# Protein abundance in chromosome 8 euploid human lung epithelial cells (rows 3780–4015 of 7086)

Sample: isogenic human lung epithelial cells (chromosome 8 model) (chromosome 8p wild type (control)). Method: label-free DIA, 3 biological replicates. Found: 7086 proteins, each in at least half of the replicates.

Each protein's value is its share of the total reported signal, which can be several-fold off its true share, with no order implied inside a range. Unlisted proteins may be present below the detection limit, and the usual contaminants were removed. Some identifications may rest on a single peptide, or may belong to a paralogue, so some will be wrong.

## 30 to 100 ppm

| Gene name | Accession | Description |
| --- | --- | --- |
| AKAP8L | Q9ULX6 | A-kinase anchor protein 8-like |
| ALDH6A1 | Q02252 | Methylmalonate-semialdehyde/malonate-semialdehyde dehydrogenase [acylating], mitochondrial |
| ALKBH5 | Q6P6C2 | RNA demethylase ALKBH5 |
| ANAPC4 | Q9UJX5 | Anaphase-promoting complex subunit 4 |
| AP1S2 | P56377 | AP-1 complex subunit sigma-2 |
| ARFIP2 | P53365 | Arfaptin-2 |
| ARHGEF10 | O15013 | Rho guanine nucleotide exchange factor 10 |
| ARID1A | O14497 | AT-rich interactive domain-containing protein 1A |
| ARIH1 | Q9Y4X5 | E3 ubiquitin-protein ligase ARIH1 |
| ARMC10 | Q8N2F6 | Armadillo repeat-containing protein 10 |
| ARMC8 | Q8IUR7 | Armadillo repeat-containing protein 8 |
| ARMCX3 | Q9UH62 | Armadillo repeat-containing X-linked protein 3 |
| ASF1A | Q9Y294 | Histone chaperone ASF1A |
| AVEN | Q9NQS1 | Cell death regulator Aven |
| BAZ1A | Q9NRL2 | Bromodomain adjacent to zinc finger domain protein 1A |
| BPHL | Q86WA6 | Serine hydrolase BPHL |
| BRK1 | Q8WUW1 | Protein BRICK1 |
| C8orf33 | Q9H7E9 | UPF0488 protein C8orf33 |
| CASP7 | P55210 | Caspase-7 |
| CC2D1B | Q5T0F9 | Coiled-coil and C2 domain-containing protein 1B |
| CCDC59 | Q9P031 | Thyroid transcription factor 1-associated protein 26 |
| CCDC93 | Q567U6 | Coiled-coil domain-containing protein 93 |
| CCNC | P24863 | Cyclin-C |
| CCNH | P51946 | Cyclin-H |
| CD320 | Q9NPF0 | CD320 antigen |
| CD40 | P25942 | Tumor necrosis factor receptor superfamily member 5 |
| CD58 | P19256 | Lymphocyte function-associated antigen 3 |
| CDA | P32320 | Cytidine deaminase |
| CEP170B | Q9Y4F5 | Centrosomal protein of 170 kDa protein B |
| CHCHD4 | Q8N4Q1 | Mitochondrial intermembrane space import and assembly protein 40 |
| CHD6 | Q8TD26 | Chromodomain-helicase-DNA-binding protein 6 |
| CMC2 | Q9NRP2 | COX assembly mitochondrial protein 2 homolog |
| CMIP | Q8IY22 | C-Maf-inducing protein |
| CMTM6 | Q9NX76 | CKLF-like MARVEL transmembrane domain-containing protein 6 |
| COG3 | Q96JB2 | Conserved oligomeric Golgi complex subunit 3 |
| CROCC | Q5TZA2 | Rootletin |
| CYSTM1 | Q9H1C7 | Cysteine-rich and transmembrane domain-containing protein 1 |
| DCPS | Q96C86 | m7GpppX diphosphatase |
| DHODH | Q02127 | Dihydroorotate dehydrogenase (quinone), mitochondrial |
| DLGAP5 | Q15398 | Disks large-associated protein 5 |
| DNAJB4 | Q9UDY4 | DnaJ homolog subfamily B member 4 |
| DNPH1 | O43598 | 5-hydroxymethyl-dUMP N-hydrolase |
| DPH5 | Q9H2P9 | Diphthine methyl ester synthase |
| DSG3 | P32926 | Desmoglein-3 |
| DUS1L | Q6P1R4 | tRNA-dihydrouridine(16/17) synthase [NAD(P)(+)]-like |
| DUS3L | Q96G46 | tRNA-dihydrouridine(47) synthase [NAD(P)(+)]-like |
| ECSIT | Q9BQ95 | Evolutionarily conserved signaling intermediate in Toll pathway, mitochondrial |
| EHBP1 | Q8NDI1 | EH domain-binding protein 1 |
| EIF5A2 | Q9GZV4 | Eukaryotic translation initiation factor 5A-2 |
| ELMO2 | Q96JJ3 | Engulfment and cell motility protein 2 |
| ELOA | Q14241 | Elongin-A |
| EMC4 | Q5J8M3 | ER membrane protein complex subunit 4 |
| ERCC2 | P18074 | General transcription and DNA repair factor IIH helicase subunit XPD |
| ESRP2 | Q9H6T0 | Epithelial splicing regulatory protein 2 |
| FAM83A | Q86UY5 | Protein FAM83A |
| FBXO7 | Q9Y3I1 | F-box only protein 7 |
| FRYL | O94915 | Protein furry homolog-like |
| GAK | O14976 | Cyclin-G-associated kinase |
| GCSH | P23434 | Glycine cleavage system H protein, mitochondrial |
| GNB4 | Q9HAV0 | Guanine nucleotide-binding protein subunit beta-4 |
| GSTCD | Q8NEC7 | Glutathione S-transferase C-terminal domain-containing protein |
| GTF2H2C | Q6P1K8 | General transcription factor IIH subunit 2-like protein |
| HIP1 | O00291 | Huntingtin-interacting protein 1 |
| HOMER3 | Q9NSC5 | Homer protein homolog 3 |
| IL16 | Q14005 | Pro-interleukin-16 |
| KIFC1 | Q9BW19 | Kinesin-like protein KIFC1 |
| KNOP1 | Q1ED39 | Lysine-rich nucleolar protein 1 |
| LGALSL | Q3ZCW2 | Galectin-related protein |
| LIPA | P38571 | Lysosomal acid lipase/cholesteryl ester hydrolase |
| LPCAT1 | Q8NF37 | Lysophosphatidylcholine acyltransferase 1 |
| LRWD1 | Q9UFC0 | Leucine-rich repeat and WD repeat-containing protein 1 |
| LYRM2 | Q9NU23 | LYR motif-containing protein 2 |
| MAGT1 | Q9H0U3 | Dolichyl-diphosphooligosaccharide--protein glycosyltransferase subunit MAGT1 |
| MBD3 | O95983 | Methyl-CpG-binding domain protein 3 |
| MECP2 | P51608 | Methyl-CpG-binding protein 2 |
| MED1 | Q15648 | Mediator of RNA polymerase II transcription subunit 1 |
| METTL5 | Q9NRN9 | rRNA N(6)-adenosine-methyltransferase METTL5 |
| MICAL3 | Q7RTP6 | [F-actin]-monooxygenase MICAL3 |
| MPC2 | O95563 | Mitochondrial pyruvate carrier 2 |
| MRPL57 | Q9BQC6 | Large ribosomal subunit protein mL63 |
| MRPS33 | Q9Y291 | Small ribosomal subunit protein mS33 |
| MTMR9 | Q96QG7 | Myotubularin-related protein 9 |
| MTR | Q99707 | Methionine synthase |
| MTX3 | Q5HYI7 | Metaxin-3 |
| MYADM | Q96S97 | Myeloid-associated differentiation marker |
| NAGA | P17050 | Alpha-N-acetylgalactosaminidase |
| NEK7 | Q8TDX7 | Serine/threonine-protein kinase Nek7 |
| NFKBIB | Q15653 | NF-kappa-B inhibitor beta |
| NQO2 | P16083 | Ribosyldihydronicotinamide dehydrogenase [quinone] |
| NT5C3B | Q969T7 | 7-methylguanosine phosphate-specific 5'-nucleotidase |
| NUDT12 | Q9BQG2 | NAD-capped RNA hydrolase NUDT12 |
| ORC2 | Q13416 | Origin recognition complex subunit 2 |
| OTUD4 | Q01804 | OTU domain-containing protein 4 |
| OTUD6B | Q8N6M0 | Deubiquitinase OTUD6B |
| OTULIN | Q96BN8 | Ubiquitin thioesterase otulin |
| PARP4 | Q9UKK3 | Protein mono-ADP-ribosyltransferase PARP4 |
| PATL1 | Q86TB9 | Protein PAT1 homolog 1 |
| PHF23 | Q9BUL5 | PHD finger protein 23 |
| PIGC | Q92535 | Phosphatidylinositol N-acetylglucosaminyltransferase subunit C |
| PIK3C2A | O00443 | Phosphatidylinositol 4-phosphate 3-kinase C2 domain-containing subunit alpha |
| PLXNA1 | Q9UIW2 | Plexin-A1 |
| POLE4 | Q9NR33 | DNA polymerase epsilon subunit 4 |
| POLR1F | Q3B726 | DNA-directed RNA polymerase I subunit RPA43 |
| PPIP5K2 | O43314 | Inositol hexakisphosphate and diphosphoinositol-pentakisphosphate kinase 2 |
| PPP1R14C | Q8TAE6 | Protein phosphatase 1 regulatory subunit 14C |
| PRPSAP1 | Q14558 | Phosphoribosyl pyrophosphate synthase-associated protein 1 |
| PSEN1 | P49768 | Presenilin-1 |
| PTRH1 | Q86Y79 | Peptidyl-tRNA hydrolase |
| QKI | Q96PU8 | KH domain-containing RNA-binding protein QKI |
| QRSL1 | Q9H0R6 | Glutamyl-tRNA(Gln) amidotransferase subunit A, mitochondrial |
| RAP2C | Q9Y3L5 | Ras-related protein Rap-2c |
| RARS2 | Q5T160 | Probable arginine--tRNA ligase, mitochondrial |
| RGS10 | O43665 | Regulator of G-protein signaling 10 |
| RMC1 | Q96DM3 | Regulator of MON1-CCZ1 complex |
| RPP40 | O75818 | Ribonuclease P protein subunit p40 |
| RSL24D1 | Q9UHA3 | Probable ribosome biogenesis protein RLP24 |
| RWDD1 | Q9H446 | RWD domain-containing protein 1 |
| SCO2 | O43819 | Protein SCO2 homolog, mitochondrial |
| SIRT5 | Q9NXA8 | NAD-dependent protein deacylase sirtuin-5, mitochondrial |
| SLBP | Q14493 | Histone RNA hairpin-binding protein |
| SLC12A2 | P55011 | Solute carrier family 12 member 2 |
| SLC12A9 | Q9BXP2 | Solute carrier family 12 member 9 |
| SLC25A12 | O75746 | Electrogenic aspartate/glutamate antiporter SLC25A12, mitochondrial |
| SMAD1 | Q15797 | Mothers against decapentaplegic homolog 1 |
| SOAT1 | P35610 | Sterol O-acyltransferase 1 |
| SPNS1 | Q9H2V7 | Protein spinster homolog 1 |
| STING1 | Q86WV6 | Stimulator of interferon genes protein |
| STK17A | Q9UEE5 | Serine/threonine-protein kinase 17A |
| SUGP1 | Q8IWZ8 | SURP and G-patch domain-containing protein 1 |
| SUN1 | O94901 | SUN domain-containing protein 1 |
| SURF1 | Q15526 | Surfeit locus protein 1 |
| SYNRG | Q9UMZ2 | Synergin gamma |
| SYVN1 | Q86TM6 | E3 ubiquitin-protein ligase synoviolin |
| SZRD1 | Q7Z422 | SUZ RNA-binding domain-containing |
| TAF10 | Q12962 | Transcription initiation factor TFIID subunit 10 |
| TBCD | Q9BTW9 | Tubulin-specific chaperone D |
| TFAP4 | Q01664 | Transcription factor AP-4 |
| TFPI2 | P48307 | Tissue factor pathway inhibitor 2 |
| THUMPD3 | Q9BV44 | tRNA (guanine(6)-N(2))-methyltransferase THUMP3 |
| TIMM17A | Q99595 | Mitochondrial import inner membrane translocase subunit Tim17-A |
| TIMM17B | O60830 | Mitochondrial import inner membrane translocase subunit Tim17-B |
| TLCD1 | Q96CP7 | TLC domain-containing protein 1 |
| TMED1 | Q13445 | Transmembrane emp24 domain-containing protein 1 |
| TMEM192 | Q8IY95 | Transmembrane protein 192 |
| TNIP1 | Q15025 | TNFAIP3-interacting protein 1 |
| TRMT1L | Q7Z2T5 | tRNA (guanine(27)-N(2))-dimethyltransferase |
| TSC2 | P49815 | Tuberin |
| TYMP | P19971 | Thymidine phosphorylase |
| UBE2B | P63146 | Ubiquitin-conjugating enzyme E2 B |
| UBE3C | Q15386 | Ubiquitin-protein ligase E3C |
| VCPIP1 | Q96JH7 | Deubiquitinating protein VCPIP1 |
| VMP1 | Q96GC9 | Vacuole membrane protein 1 |
| VPS35L | Q7Z3J2 | VPS35 endosomal protein-sorting factor-like |
| VPS39 | Q96JC1 | Vam6/Vps39-like protein |
| WASHC2A | Q641Q2 | WASH complex subunit 2A |
| WASHC4 | Q2M389 | WASH complex subunit 4 |
| WDR70 | Q9NW82 | WD repeat-containing protein 70 |
| XDH | P47989 | Xanthine dehydrogenase/oxidase |
| YIPF3 | Q9GZM5 | Protein YIPF3 |
| ZC3H4 | Q9UPT8 | Zinc finger CCCH domain-containing protein 4 |
| ZNF66 | Q6ZN08 | Zinc finger protein 66 |

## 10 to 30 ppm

| Gene | Protein id | Description |
| --- | --- | --- |
| ABLIM1 | O14639 | Actin-binding LIM protein 1 |
| ACAA2 | P42765 | 3-ketoacyl-CoA thiolase, mitochondrial |
| ACOX1 | Q15067 | Peroxisomal acyl-coenzyme A oxidase 1 |
| ADD3 | Q9UEY8 | Gamma-adducin |
| ANPEP | P15144 | Aminopeptidase N |
| ASDURF | L0R819 | ASNSD1 upstream open reading frame protein |
| ATG12 | O94817 | Ubiquitin-like protein ATG12 |
| ATXN3 | P54252 | Ataxin-3 |
| BTAF1 | O14981 | TATA-binding protein-associated factor 172 |
| CDC27 | P30260 | Cell division cycle protein 27 homolog |
| CEMIP2 | Q9UHN6 | Cell surface hyaluronidase CEMIP2 |
| CERS2 | Q96G23 | Ceramide synthase 2 |
| CLN5 | O75503 | Bis(monoacylglycero)phosphate synthase CLN5 |
| COMMD6 | Q7Z4G1 | COMM domain-containing protein 6 |
| COX17 | Q14061 | Cytochrome c oxidase copper chaperone |
| COX7A2L | O14548 | Cytochrome c oxidase subunit 7A2-like, mitochondrial |
| COX7B | P24311 | Cytochrome c oxidase subunit 7B, mitochondrial |
| CUL5 | Q93034 | Cullin-5 |
| CYB5A | P00167 | Cytochrome b5 |
| DDA1 | Q9BW61 | DET1- and DDB1-associated protein 1 |
| DMAP1 | Q9NPF5 | DNA methyltransferase 1-associated protein 1 |
| DNASE2 | O00115 | Deoxyribonuclease-2-alpha |
| ECD | O95905 | Protein ecdysoneless homolog |
| ERGIC2 | Q96RQ1 | Endoplasmic reticulum-Golgi intermediate compartment protein 2 |
| EXOC6B | Q9Y2D4 | Exocyst complex component 6B |
| FAM169A | Q9Y6X4 | Soluble lamin-associated protein of 75 kDa |
| FAM184A | Q8NB25 | Protein FAM184A |
| FXN | Q16595 | Frataxin, mitochondrial |
| GABPA | Q06546 | GA-binding protein alpha chain |
| GATD1 | Q8NB37 | Glutamine amidotransferase-like class 1 domain-containing protein 1 |
| GNAQ | P50148 | Guanine nucleotide-binding protein G(q) subunit alpha |
| HIF1AN | Q9NWT6 | Hypoxia-inducible factor 1-alpha inhibitor |
| HSD17B8 | Q92506 | (3R)-3-hydroxyacyl-CoA dehydrogenase |
| IBA57 | Q5T440 | Iron-sulfur cluster assembly factor IBA57, mitochondrial |
| IL1B | P01584 | Interleukin-1 beta |
| INPP1 | P49441 | Inositol polyphosphate 1-phosphatase |
| INTS1 | Q8N201 | Integrator complex subunit 1 |
| IREB2 | P48200 | Iron-responsive element-binding protein 2 |
| ISCA2 | Q86U28 | Iron-sulfur cluster assembly 2 homolog, mitochondrial |
| LEPROT | O15243 | Leptin receptor gene-related protein |
| LIG1 | P18858 | DNA ligase 1 |
| LMAN2L | Q9H0V9 | VIP36-like protein |
| MAD1L1 | Q9Y6D9 | Mitotic spindle assembly checkpoint protein MAD1 |
| MED21 | Q13503 | Mediator of RNA polymerase II transcription subunit 21 |
| MRPS18C | Q9Y3D5 | Small ribosomal subunit protein bS18m |
| MTCL2 | O94964 | Microtubule cross-linking factor 2 |
| NCOR2 | Q9Y618 | Nuclear receptor corepressor 2 |
| NMNAT1 | Q9HAN9 | Nicotinamide/nicotinic acid mononucleotide adenylyltransferase 1 |
| NRP1 | O14786 | Neuropilin-1 |
| ORMDL2 | Q53FV1 | ORM1-like protein 2 |
| PACS1 | Q6VY07 | Phosphofurin acidic cluster sorting protein 1 |
| POLR2M | Q6EEV4 | DNA-directed RNA polymerase II subunit GRINL1A, isoforms 4/5 |
| PTP4A1 | Q93096 | Protein tyrosine phosphatase type IVA 1 |
| RALGAPB | Q86X10 | Ral GTPase-activating protein subunit beta |
| RCE1 | Q9Y256 | CAAX prenyl protease 2 |
| RNF113A | O15541 | E3 ubiquitin-protein ligase RNF113A |
| SCRN2 | Q96FV2 | Secernin-2 |
| SDE2 | Q6IQ49 | Splicing regulator SDE2 |
| SLC33A1 | O00400 | Acetyl-coenzyme A transporter 1 |
| SLPI | P03973 | Antileukoproteinase |
| SPG7 | Q9UQ90 | Mitochondrial inner membrane m-AAA protease component paraplegin |
| STK38 | Q15208 | Serine/threonine-protein kinase 38 |
| STX6 | O43752 | Syntaxin-6 |
| SUGP2 | Q8IX01 | SURP and G-patch domain-containing protein 2 |
| TBCE | Q15813 | Tubulin-specific chaperone E |
| TGOLN2 | O43493 | Trans-Golgi network integral membrane protein 2 |
| TMEM184C | Q9NVA4 | Transmembrane protein 184C |
| TMX4 | Q9H1E5 | Thioredoxin-related transmembrane protein 4 |
| TNFRSF10B | O14763 | Tumor necrosis factor receptor superfamily member 10B |
| TRIOBP | Q9H2D6 | TRIO and F-actin-binding protein |
| UACA | Q9BZF9 | Uveal autoantigen with coiled-coil domains and ankyrin repeats |
| UBE2Q1 | Q7Z7E8 | Ubiquitin-conjugating enzyme E2 Q1 |
| UFSP2 | Q9NUQ7 | Ufm1-specific protease 2 |
| UHRF2 | Q96PU4 | E3 ubiquitin-protein ligase UHRF2 |
| WAPL | Q7Z5K2 | Wings apart-like protein homolog |